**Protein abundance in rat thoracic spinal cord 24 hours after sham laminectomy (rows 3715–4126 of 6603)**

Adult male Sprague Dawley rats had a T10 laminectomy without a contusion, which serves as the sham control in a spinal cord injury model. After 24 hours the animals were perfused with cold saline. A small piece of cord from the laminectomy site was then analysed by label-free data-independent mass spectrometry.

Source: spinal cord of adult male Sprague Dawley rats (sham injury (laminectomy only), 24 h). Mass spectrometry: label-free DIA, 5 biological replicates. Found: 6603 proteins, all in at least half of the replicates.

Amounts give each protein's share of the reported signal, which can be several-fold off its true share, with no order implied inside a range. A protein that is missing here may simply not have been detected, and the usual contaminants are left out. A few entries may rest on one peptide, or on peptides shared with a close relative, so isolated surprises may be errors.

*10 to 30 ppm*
Gene name	Accession
Abca1	A0A8I5ZLK5
Abracl	D3ZSL2
Acadsb	P70584
Acbd6	Q5RJK8
Adcy3	P21932
Agfg1	Q4KLH5
Aida	A0A8I6G8N1
Aldh1a2	Q63639
Ankrd17	A0A8I6AAR9
Ano6	A0A8I5Y1S2
Ap4b1	A0A8I6A896
Apba1	O35430
Arfip2	Q6AY65
Arhgap17	Q99N37
Arhgap26	A0A8I6AL79
Arhgef37	A1IGU3
Arhgef4	D3ZKB4
Arhgef40	A0A0G2JZE7
Arvcf	B4F7F3
Asap2	A0A8I5ZL33
Aspscr1	A0A8I6A665
Astn1	A0A8I5ZN05
Atg5	Q3MQ06
Atp2c1	Q64566
Atp6ap2	Q6AXS4
Atpaf1	D3ZY50
Aup1	A1L134
Bad	O35147
Bdh2	D4A1J4
Bicd2	Q496Z1
Bltp3a	A0A8I6A3T8
Borcs5	B1H257
Bphl	F7FBS0
C2cd2l	F7EUW3
Ca4	P48284
Cachd1	A0A8I6A388
Cald1	Q62736
Camk1	Q63450
Carmil2	D3ZC15
Cc2d1a	Q66HA5
Ccar1	A0A8I6A183
Ccdc51	Q5PPN7
Cdc42se1	Q5BJM7
Cdk14	A0A8I6A7V5
Cdk5rap3	Q9JLH7
Cdr2l	D4ABP3
Cep41	Q4KM37
Cert1	D4ACN6
Chat	P32738
Chmp1b2	G3V6A6
Chmp6	D3ZDR2
Chn2	Q03070
Cirbp	P60825
Clip1	Q9JK25
Clmn	A0A8I5ZQ75
Cnbp	P62634
Cog7	Q3T1G7
Commd2	D3ZLN7
Commd4	A0A0G2K6N9
Commd5	Q9ERR2
Coq6	Q68FU7
Coq8b	Q6AY19
Cpne8	B5DEX3
Cpped1	Q66H71
Cracd	D4A5F4
Cracdl	A0A8I6AQQ3
Crym	Q9QYU4
Cryzl1	Q5XI39
Ctsf	Q499S6
Ctsl	P07154
Ctss	Q02765
Ctsz	Q9R1T3
Cul4b	D3ZK73
Cul9	A0A0G2K652
Cxadr	Q9R066
Cyp46a1	F7EN52
Dcun1d1	D3ZRV0
Ddo	D3ZDM7
Ddx25	Q9QY16
Dek	Q6AXS3
Des	P48675
Dhfr	Q920D2
Dhx30	Q5BJS0
Dnajb12	F7F4L4
Dnajc13	A0A8I6AX46
Dnajc3	Q9R0T3
Dpp8	D3ZHQ1
Drg1	A0A8J8YRV3
Dtx3l	D3Z8X6
Dvl3	D4ADV8
Dym	B4F766
Dync2h1	Q9JJ79
Dysf	A0A8I5ZKQ3
Dzip3	D4A1V8
Ebp	Q9JJ46
Ecsit	Q5XIC2
Eef1akmt2	D4A7N2
Ei24	Q4KM77
Eif2b4	Q63186
Eif2s3	P81795
Eif3g	Q5RK09
Eif5a2	G3V7J7
Elmo2	G3V982
Elp6	B2RYG8
Emc10	Q6AYH6
Emc6	D4ABX9
Emilin1	D3Z9E1
Enpp1	Q924C3
Enpp3	P97675
Fads3	Q8K1P9
Fam185a	A0A8I6AHV7
Fam234a	Q5M7W6
Fastkd2	Q5M7V7
Fbxo21	F1M5Q6
Fbxo45	P0CH38
Fgfr3	F1LSN4
Fhod1	A0A0G2JZ38
Fig4	A6KTC8
Fkbp15	A0A8I6A7U0
Fmnl1	A0A0G2JYU6
Fubp1	Q32PX7
Fxyd5	P59647
Gab1	D3ZAL7
Gabarap	P60517
Gabra3	P20236
Gabrb3	P63079
Gabrg2	P18508
Ggps1	Q6F596
Gjb6	Q6AZ42
Gmppa	Q5XIC1
Gng5	P63219
Gng8	P63077
Golga3	D3ZLD5
Golga7b	F1M362
Gorasp2	Q9R064
Gpaa1	F7EVW7
Gpam	P97564
Gpld1	Q8R2H5
Gpt	P25409
Grhpr	A0A8J8XIM5
Gsdmd	A0A096MJ11
Gtf2a2	O08950
Hcn1	Q9JKB0
Hdac1	Q4QQW4
Hddc2	D3ZKT8
Hdhd5	A0A8I6A520
Hebp1	B4F7C7
Herc4	Q5PQN1
Hhatl	D4A9P9
Hk2	P27881
Hm13	A0A8I6A6G8
Hpca	P84076
Hycc2	A0A8I6A5B0
Igsf11	Q5U2P2
Inpp5k	A0A0G2K2Z2
Insr	P15127
Iqsec3	Q76M68
Irak1	A0A0G2JYX9
Itga1	P18614
Itgb2	B2RYB8
Itgb5	A0A8I5ZKE8
Jagn1	Q4KM64
Jak2	Q62689
Jph4	Q69FB3
Kif1b	O88658
Kif3c	O55165
Klhl11	D3ZPJ1
Klhl13	A0A8I6A140
Lactb	D3ZFJ6
Lactb2	Q561R9
Lamtor1	Q6P791
Lars2	A0A8I5ZU78
Lclat1	D3ZFF4
Ldlr	P35952
Lgmn	Q9R0J8
Lrrc40	G3V7I7
Lsm3	D4A7U6
Luc7l3	D3ZFB2
Lzic	Q5PQN7
Magt1	O35777
Maip1	Q6AY04
Map4k5	D3ZHL6
Mapk8ip1	Q9R237
Mark2	O08679
Matn4	D3ZMS3
Mgrn1	Q5XIQ4
Mief1	Q5XIS8
Mink1	F1LP90
Mmab	M0R959
Mon1a	B1WC06
Mrc1	D3ZD31
Mrm3	D3ZQG0
Mrpl10	P0C2C4
Mrpl39	M0R6J0
Mrpl45	D4A104
Mrps17	D3ZTR1
Mrps18b	F6Q5K7
Mrps23	D3ZIN7
Mrps25	Q4QR80
Mrps34	D4ABM5
Mtres1	A6K6W9
Mylk2	P20689
Naa10	A0A8I6A9B2
Nacad	A0A8I5ZMB0
Nanp	Q5M969
Nasp	Q66HD3
Ncoa5	D3ZEI6
Ndel1	Q78PB6
Ndufaf3	O08776
Ndufaf4	Q9NQR8
Ndufc1	D3ZS75
Nectin2	Q5FVC5
Nes	P21263
Nipsnap3a	A0A8I6A0B7
Nop58	Q9QZ86
Nrp2	O35276
Nrxn2	Q63374
Nsun2	D4A3S8
Nubp1	Q5I0L4
Nudt19	Q6AYD9
Nup205	D4A7R3
Nup54	P70582
Odr4	A0A8I6AVP7
Osbpl2	A0A8I6AI28
P4ha1	P54001
Pald1	D3ZCT5
Pals1	B4F7E7
Pam	P14925
Parp12	D4A3V3
Pbld	Q68G31
Pcbp4	D3ZCS3
Pdcd2	P47816
Pde11a	Q8VID6
Pdgfrb	Q05030
Peg10	A0A8I6AE85
Pepd	Q5I0D7
Pex10	D3ZC81
Pex16	A0A0G2JWT6
Pfdn4	A0A8I6AS97
Pgap1	Q765A7
Pgm2	F7FLB2
Phkg2	P31325
Phospho1	G3V6P4
Pigk	A6HWM4
Pigs	Q5XI31
Pik3r1	Q63787
Pin4	A0A8I6GKI8
Plcb4	Q9QW07
Plcd3	D4A978
Pld4	G3V904
Plekho2	A0A8I6APP3
Pnck	O70150
Pnkd	A0A0G2K0M0
Pofut2	D3ZUN5
Poldip2	E9PT51
Pomgnt2	Q5NDF0
Postn	A0A0G2K692
Ppat	P35433
Ppih	A0A8I5Y5S4
Ppp1r9a	O35867
Ppp2r5a	D3ZDI7
Ppp4r3a	A0A8I6AS21
Prkab2	Q9QZH4
Prkag2	A0A140UHX4
Prmt8	F1LWG2
Prpf38a	D3ZGL5
Prps2	P09330
Ptgfrn	Q62786
Ptk2	O35346
Ptma	P06302
Ptpn5	P35234
Ptprg	F1LP13
Rab12	P35284
Rab33b	F1LW77
Rab7b	D4A7A8
Rapgef2	F1M386
Raph1	A0A8I6A272
Rasa1	P50904
Rbbp4-ps2	A0A8I6ARR2
Rbsn	D3ZL11
Rcan1	Q6IN33
Reep1	D4A193
Reep2	Q0VGJ9
Rela	Q7TQN4
Rer1	Q498C8
Rims3	Q9JIR3
Riok3	A0A8I5ZZZ6
Rmc1	Q5PPI8
Rnf123	D3ZXK7
Robo1	O55005
Rpa3l1	D3ZQ91
Rpl35	P17078
Rps27	Q71TY3
Rrm2b	D4ADQ1
Sap18	G3V7F6
Sardh	Q64380
Sars2	D3ZM09
Sbf2	A0A0G2K1T3
Sclt1	Q8CJ99
Scn1b	Q00954
Scrg1	Q9Z0K6
Sdf2l1	D4A9Y0
Sec23b	D3ZCT7
Selenom	A0A0G2JZZ4
Sema4a	F7F3I7
Serpina3l	P05544
Serpinb1a	Q4G075
Setd3	G3V6U9
Sf3a3	Q4KLI7
Sf3b1	G3V7T6
Sh2d5	A0A096MJD8
Shroom2	Q7TP36
Sipa1l1	O35412
Sirt3	A0A8I5XWT5
Skic8	Q4V7A0
Slc12a4	Q63632
Slc1a4	A6JQ21
Slc20a2	Q63488
Slc25a19	Q6AYL0
Slc25a23	A0A0G2JVD2
Slc25a51	Q52KK3
Slc2a13	Q921A2
Slc37a4	F7EWB7
Slc39a10	A0A1W2Q626
Slc44a5	A0A0G2JX63
Slc5a11	Q9Z1F2
Slc6a4	P31652
Slc7a1	P30823
Slc7a5	Q63016
Sltm	A0A0G2K904
Smarca5	F1LNL2
Smim20	C0HLM6
Snrnp70	A0A8I6G5W4
Snrpb2	B5DEQ4
Snrpc	D3ZCL3
Snx13	A0A0G2JUH8
Snx14	A0A8I5YBU7
Snx15	Q4V896
Snx22	A0A0G2K0V0
Specc1l	Q2KN99
Sphkap	P0C6C0
Spock1	F1M6V6
Spryd7	Q5M7T2
Srp9	D4A511
Srpra	F7F875
Ssbp1	P28042
Stim1	P84903
Stk38	A0A8I5ZLY4
Stn1	Q6AYD2
Stxbp2	Q62753
Sult1a1	P17988
Sult1d1	G3V9R3
Sult2a2	P50235
Suox	Q07116
Syngap1	Q9QUH6
Syngr2	O54980
Syt6	Q62746
Syvn1	F7FG68
Tab1	A0A0U1RRU5
Tanc2	F1LTE0
Tango2	D3ZY86
Taok1	O88664
Tars3	A0A8I6AAW1
Tax1bp1	Q66HA4
Tbc1d13	D4AEG7
Tbcel	Q5PQJ7
Tesc	D3ZTN1
Tfcp2	A0A0G2JTJ9
Tgfb1i1	Q99PD6
Thumpd1	Q5M943
Tmem126a	Q5HZA9
Tmem135	Q5U4F4
Tmem254	Q5U220
Tmem255a	Q7TMP6
Tmem38a	A6ZIQ8
Tmem70	D3Z946
Tmlhe	Q91ZW6
Tmod1	P70567
Tns1	A0A8I6A4G0
Tomm20	Q62760
Tor1a	Q68G38
Tpbg	Q5PQV5
Trappc12	D3ZE49
Trappc13	Q5M887
Tspan9	A0A0G2JY11
Tstd3	G3V8W9
Ttc21b	A0A8I6GBB8
Ttr	P02767
Txlna	B2GV14
Txndc9	Q8K581
U2af1	Q3KR55
Ubac1	Q5XIR9
Ubash3b	F1LV21
Ubr2	A0A8I5YBG5
Ubxn4	Q5HZY0
Uck2	Q9QYG8
Ugdh	O70199
Use1	A0A8I6A1D9
Usp20	D3ZLQ8
Vgf	P20156
Vkorc1	Q6TEK4
Vps36	P0C0A2
Vwf	Q62935
Wasl	O08816
Wdr13	G3V6Q3
Wdr41	F7ETI3
Wdr45b	Q2MCP5
Wwc2	D4AEJ5
Wwox	A0A8I6AEI3
Xxylt1	D4ADL7
Zfyve1	D4A3T4
Zwint	Q8VIL3